Os04g0412200 Ferredoxin, Oryza sativa

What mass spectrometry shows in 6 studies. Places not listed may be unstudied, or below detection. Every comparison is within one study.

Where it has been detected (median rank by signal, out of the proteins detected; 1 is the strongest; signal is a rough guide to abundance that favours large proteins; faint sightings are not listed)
  shoot [#960 of 4300 (1 study)]
  shoot (Oryza sativa with Rhizoctonia solani) [#970 of 4300 (1 study)]
  seedling [#1000 of 4200 (1 study)]
  leaf [#1400 of 7500 (3 studies, 440 to 2600)]
  seed [#3100 of 6000 (1 study)]

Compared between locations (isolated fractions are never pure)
  Oryza sativa | seed vs leaf | 2.1-fold higher (n=3)